== Human 293T cell lysate proteins captured by the full SARS-CoV-2 Spike cytoplasmic tail versus GST alone ==

The 37-residue cytoplasmic tail of the SARS-CoV-2 Spike protein (residues 1237–1273) was made in bacteria as a GST fusion, bound to glutathione beads and incubated with lysate from human 293T cells. Beads carrying GST alone served as the background control. The tail carries sorting signals that decide whether Spike is kept in the early secretory pathway, where coronaviruses bud, or reaches the cell surface, where it can fuse neighbouring cells into syncytia.

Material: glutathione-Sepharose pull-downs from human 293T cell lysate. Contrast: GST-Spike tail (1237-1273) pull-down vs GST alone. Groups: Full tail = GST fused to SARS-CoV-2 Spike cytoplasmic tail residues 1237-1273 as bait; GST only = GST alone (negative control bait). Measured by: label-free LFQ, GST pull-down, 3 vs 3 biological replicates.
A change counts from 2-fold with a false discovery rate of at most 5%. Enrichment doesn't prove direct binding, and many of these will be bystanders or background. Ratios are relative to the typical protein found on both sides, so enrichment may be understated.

Of 1407 proteins tested, 121 were enriched.

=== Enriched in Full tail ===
Four and a half LIM domains protein 1 (FHL1) [Q13642] | 2200x, 3/3 agree
Na(+)/H(+) exchange regulatory cofactor NHE-RF2 (NHERF2) [Q15599] | 530x, 3/3 agree
Bifunctional methylenetetrahydrofolate dehydrogenase/cyclohydrolase, mitochondrial (MTHFD2) [P13995] | 530x, 3/3 agree
Vacuolar protein sorting-associated protein 35 (VPS35) [Q96QK1] | 260x, 3/3 agree
Coatomer subunit epsilon (COPE) [O14579] | 190x, 3/3 agree
Protein transport protein Sec23A (SEC23A) [Q15436] | 130x, 3/3 agree
Protein transport protein Sec24C (SEC24C) [P53992] | 120x, 3/3 agree
Serine/threonine-protein kinase PLK1 (PLK1) [P53350] | 110x, 3/3 agree
Signal transducer and activator of transcription 3 (STAT3) [P40763] | 100x, 3/3 agree
Ezrin (EZR) [P15311] | 100x, 3/3 agree
Egl nine homolog 1 (EGLN1) [Q9GZT9] | 94x, 3/3 agree
Radixin (RDX) [P35241] | 77x, 3/3 agree
Protein disulfide-isomerase A3 (PDIA3) [P30101] | 76x, 3/3 agree
Methionine aminopeptidase 1 (METAP1) [P53582] | 75x, 3/3 agree
Coatomer subunit beta' (COPB2) [P35606] | 74x, 3/3 agree
Polymerase delta-interacting protein 2 (POLDIP2) [Q9Y2S7] | 72x, 3/3 agree
Moesin (MSN) [P26038] | 69x, 3/3 agree
Cyclin-dependent kinase 1 (CDK1) [P06493] | 69x, 3/3 agree
ATP-dependent clpX-like chaperone, mitochondrial (CLPX) [O76031] | 65x, 3/3 agree
TRPM8 channel-associated factor 1 (TCAF1) [Q9Y4C2] | 64x, 3/3 agree
Vacuolar protein sorting-associated protein 26A (VPS26A) [O75436] | 55x, 3/3 agree
Coatomer subunit alpha (COPA) [P53621] | 46x, 3/3 agree
Sorting nexin-27 (SNX27) [Q96L92] | 43x, 3/3 agree
Thioredoxin (TXN) [P10599] | 29x, 3/3 agree
Inositol polyphosphate 5-phosphatase K (INPP5K) [Q9BT40] | 23x, 3/3 agree
Coatomer subunit beta (COPB1) [P53618] | 22x, 3/3 agree
Peroxiredoxin-2 (PRDX2) [P32119] | 22x, 3/3 agree
DnaJ homolog subfamily B member 1 (DNAJB1) [P25685] | 19x, 3/3 agree
Serine/threonine-protein kinase Chk1 (CHEK1) [O14757] | 18x, 3/3 agree
Proteasome subunit alpha type-1 (PSMA1) [P25786] | 16x, 3/3 agree
Mitogen-activated protein kinase 1 (MAPK1) [P28482] | 16x, 3/3 agree
Coatomer subunit gamma-1 (COPG1) [Q9Y678] | 16x, 3/3 agree
RuvB-like 2 (RUVBL2) [Q9Y230] | 16x, 3/3 agree
Disks large homolog 1 (DLG1) [Q12959] | 15x, 3/3 agree
Thioredoxin domain-containing protein 5 (TXNDC5) [Q8NBS9] | 14x, 3/3 agree
Elongation factor Ts, mitochondrial (TSFM) [P43897] | 14x, 3/3 agree
RuvB-like 1 (RUVBL1) [Q9Y265] | 13x, 3/3 agree
Ras GTPase-activating-like protein IQGAP3 (IQGAP3) [Q86VI3] | 13x, 3/3 agree
ADP/ATP translocase 3 (SLC25A6) [P12236] | 12x, 3/3 agree
Aurora kinase A (AURKA) [O14965] | 11x, 3/3 agree
Peroxiredoxin-1 (PRDX1) [Q06830] | 9.9x, 3/3 agree
DNA polymerase delta catalytic subunit (POLD1) [P28340] | 9.5x, 3/3 agree
Zinc finger CCCH domain-containing protein 14 (ZC3H14) [Q6PJT7] | 9.4x, 3/3 agree
Acetyl-CoA acetyltransferase, mitochondrial (ACAT1) [P24752] | 9.3x, 3/3 agree
Coatomer subunit delta (ARCN1) [P48444] | 8.9x, 3/3 agree
Protein PALS1 (PALS1) [Q8N3R9] | 8x, 3/3 agree
Cysteine desulfurase (NFS1) [Q9Y697] | 8x, 3/3 agree
Serine/threonine-protein phosphatase 2A 55 kDa regulatory subunit B alpha isoform (PPP2R2A) [P63151] | 7.5x, 3/3 agree
ADP/ATP translocase 2 (SLC25A5) [P05141] | 7.2x, 3/3 agree
C-1-tetrahydrofolate synthase, cytoplasmic (MTHFD1) [P11586] | 7.1x, 3/3 agree
Mini-chromosome maintenance complex-binding protein (MCMBP) [Q9BTE3] | 6.4x, 3/3 agree
WASH complex subunit 4 (WASHC4) [Q2M389] | 6.1x, 3/3 agree
DNA-3-methyladenine glycosylase (MPG) [P29372] | 5.6x, 3/3 agree
Protein pelota homolog (PELO) [Q9BRX2] | 5.6x, 3/3 agree
14-3-3 protein epsilon (YWHAE) [P62258] | 5.3x, 3/3 agree

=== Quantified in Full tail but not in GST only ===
WD repeat domain phosphoinositide-interacting protein 3 (WDR45B) [Q5MNZ6] | 3/3 replicates
Carbonyl reductase [NADPH] 3 (CBR3) [O75828] | 3/3 replicates
G2/mitotic-specific cyclin-B2 (CCNB2) [O95067] | 3/3 replicates
Archaemetzincin-2 (AMZ2) [Q86W34] | 3/3 replicates
Homer protein homolog 3 (HOMER3) [Q9NSC5] | 3/3 replicates
Protein transport protein Sec24D (SEC24D) [O94855] | 3/3 replicates
Calcyclin-binding protein (CACYBP) [Q9HB71] | 3/3 replicates
Homer protein homolog 1 (HOMER1) [Q86YM7] | 3/3 replicates
Ketosamine-3-kinase (FN3KRP) [Q9HA64] | 3/3 replicates
Protein-L-isoaspartate(D-aspartate) O-methyltransferase (PCMT1) [P22061] | 3/3 replicates
Zinc finger HIT domain-containing protein 2 (ZNHIT2) [Q9UHR6] | 3/3 replicates
Vacuolar protein sorting-associated protein 29 (VPS29) [Q9UBQ0] | 3/3 replicates
CCHC-type zinc finger nucleic acid binding protein (CNBP) [P62633] | 3/3 replicates
Iron-sulfur cluster assembly factor IBA57, mitochondrial (IBA57) [Q5T440] | 3/3 replicates
5'-3' exonuclease PLD3 (PLD3) [Q8IV08] | 3/3 replicates
ERI1 exoribonuclease 3 (ERI3) [O43414] | 3/3 replicates
Scavenger receptor class F member 2 (SCARF2) [Q96GP6] | 3/3 replicates
Cyclin-dependent kinase 5 (CDK5) [Q00535] | 3/3 replicates
Baculoviral IAP repeat-containing protein 2 (BIRC2) [Q13490] | 3/3 replicates
Protein lin-7 homolog C (LIN7C) [Q9NUP9] | 3/3 replicates
DNA repair and recombination protein RAD54B (RAD54B) [Q9Y620] | 3/3 replicates
Exosome complex component RRP40 (EXOSC3) [Q9NQT5] | 3/3 replicates
N-alpha-acetyltransferase 10 (NAA10) [P41227] | 3/3 replicates
AMMECR1-like protein (AMMECR1L) [Q6DCA0] | 3/3 replicates
Membrane-associated guanylate kinase, WW and PDZ domain-containing protein 1 (MAGI1) [Q96QZ7] | 3/3 replicates
Succinate dehydrogenase [ubiquinone] iron-sulfur subunit, mitochondrial (SDHB) [P21912] | 3/3 replicates
Probable ATP-dependent RNA helicase DHX35 (DHX35) [Q9H5Z1] | 3/3 replicates
Pyrroline-5-carboxylate reductase 2 (PYCR2) [Q96C36] | 3/3 replicates
E3 ubiquitin-protein ligase ARIH1 (ARIH1) [Q9Y4X5] | 3/3 replicates
Dolichol-phosphate mannosyltransferase subunit 1 (DPM1) [O60762] | 3/3 replicates
60S ribosomal export protein NMD3 (NMD3) [Q96D46] | 3/3 replicates
TIP41-like protein (TIPRL) [O75663] | 3/3 replicates
Nuclear protein AMMECR1 (AMMECR1) [Q9Y4X0] | 3/3 replicates
Four and a half LIM domains protein 3 (FHL3) [Q13643] | 3/3 replicates
Pre-mRNA-splicing factor RBM22 (RBM22) [Q9NW64] | 3/3 replicates
STING ER exit protein (STEEP1) [Q9H5V9] | 3/3 replicates
Cytoplasmic tRNA 2-thiolation protein 1 (CTU1) [Q7Z7A3] | 3/3 replicates
RNA-binding protein PNO1 (PNO1) [Q9NRX1] | 3/3 replicates
Succinate--CoA ligase [ADP-forming] subunit beta, mitochondrial (SUCLA2) [Q9P2R7] | 3/3 replicates
Serine protease HTRA2, mitochondrial (HTRA2) [O43464] | 3/3 replicates
Transcription elongation factor A protein 1 (TCEA1) [P23193] | 3/3 replicates
Protein arginine methyltransferase NDUFAF7, mitochondrial (NDUFAF7) [Q7L592] | 3/3 replicates
AH receptor-interacting protein (AIP) [O00170] | 3/3 replicates
Cyclin-dependent kinase 4 (CDK4) [P11802] | 3/3 replicates
Core-binding factor subunit beta (CBFB) [Q13951] | 3/3 replicates
Protein NEDD1 (NEDD1) [Q8NHV4] | 3/3 replicates
Single-stranded DNA-binding protein, mitochondrial (SSBP1) [Q04837] | 3/3 replicates
EKC/KEOPS complex subunit TP53RK (TP53RK) [Q96S44] | 3/3 replicates
E3 ubiquitin-protein ligase XIAP (XIAP) [P98170] | 3/3 replicates
Large ribosomal subunit protein uL16m (MRPL16) [Q9NX20] | 3/3 replicates
PRKCA-binding protein (PICK1) [Q9NRD5] | 3/3 replicates
Mitochondrial tRNA methylthiotransferase CDK5RAP1 (CDK5RAP1) [Q96SZ6] | 3/3 replicates
(3R)-3-hydroxyacyl-CoA dehydrogenase (HSD17B8) [Q92506] | 3/3 replicates
E3 ubiquitin-protein ligase RNF169 (RNF169) [Q8NCN4] | 3/3 replicates
Proliferating cell nuclear antigen (PCNA) [P12004] | 3/3 replicates
Nuclear prelamin A recognition factor (NARF) [Q9UHQ1] | 3/3 replicates
Ribosomal protein eL22-like (RPL22L1) [Q6P5R6] | 3/3 replicates
Chromobox protein homolog 3 (CBX3) [Q13185] | 3/3 replicates
Small ribosomal subunit protein uS2m (MRPS2) [Q9Y399] | 3/3 replicates
ELAV-like protein 1 (ELAVL1) [Q15717] | 3/3 replicates
Hydroxysteroid dehydrogenase-like protein 2 (HSDL2) [Q6YN16] | 3/3 replicates
Exosome complex component MTR3 (EXOSC6) [Q5RKV6] | 3/3 replicates
Large ribosomal subunit protein bL12m (MRPL12) [P52815] | 3/3 replicates
Pyrroline-5-carboxylate reductase 3 (PYCR3) [Q53H96] | 3/3 replicates
Sorting nexin-17 (SNX17) [Q15036] | 3/3 replicates
Multiple PDZ domain protein (MPDZ) [O75970] | 3/3 replicates

Many top hits are vesicle-coat and sorting machinery: coatomer subunits of COPI (COPA, COPB1, COPB2, COPE), the COPII components SEC23A, SEC24C and SEC24D, and SNX27 with the retromer subunits VPS35, VPS26A and VPS29. The membrane–actin linkers ezrin, radixin and moesin and the autophagy protein WIPI3 (WDR45B) are also enriched. This is binding of a recombinant peptide in cell lysate, so some partners may be indirect or may not meet the tail inside cells.